AIM9 (Altered inheritance of mitochondria protein 9, mitochondrial), Candida albicans [Q5A922]

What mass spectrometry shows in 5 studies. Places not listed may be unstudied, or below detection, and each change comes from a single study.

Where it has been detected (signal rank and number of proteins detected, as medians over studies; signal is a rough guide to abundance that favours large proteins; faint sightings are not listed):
- cultured cells	rank 1000 of 3600 (3 studies, 800 to 1400)
- bone marrow-derived macrophages (Mus musculus with Candida albicans)	rank 3000 of 9300 (1 study)

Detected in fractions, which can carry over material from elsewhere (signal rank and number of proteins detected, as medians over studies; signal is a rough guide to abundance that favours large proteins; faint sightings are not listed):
- cultured cells, mitochondria	rank 160 of 2000 (1 study)